## Akkermansia muciniphila Amuc_0809 Acetolactate synthase small subunit [B2UQA7]

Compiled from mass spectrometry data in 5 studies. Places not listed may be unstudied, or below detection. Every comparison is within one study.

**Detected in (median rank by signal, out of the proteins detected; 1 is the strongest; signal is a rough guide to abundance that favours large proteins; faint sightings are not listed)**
* cultured cells  #170 of 710 (3 studies, 70 to 320)
* feces (Mus musculus with Bacteroides caecimuris with Akkermansia muciniphila)  #1400 of 3900 (1 study)

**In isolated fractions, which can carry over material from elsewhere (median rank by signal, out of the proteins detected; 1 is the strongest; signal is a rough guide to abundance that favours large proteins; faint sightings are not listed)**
* cultured cells, extracellular vesicles  #65 of 1200 (1 study)

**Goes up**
* feces of gnotobiotic mice colonized with Bacteroides caecimuris; added Akkermansia muciniphila vs Bacteroides caecimuris alone, in control mice: quantified only in wild type, +Akkermansia (n=6)
* feces of gnotobiotic mice colonized with Bacteroides caecimuris; added Akkermansia muciniphila vs Bacteroides caecimuris alone, in Hsp60-deleted mice: quantified only in Hsp60 deletion, +Akkermansia (n=6)

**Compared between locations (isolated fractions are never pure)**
* secreted fractions of Akkermansia muciniphila culture medium; extracellular vesicles vs EV-free supernatant: 3.9× higher (n=3)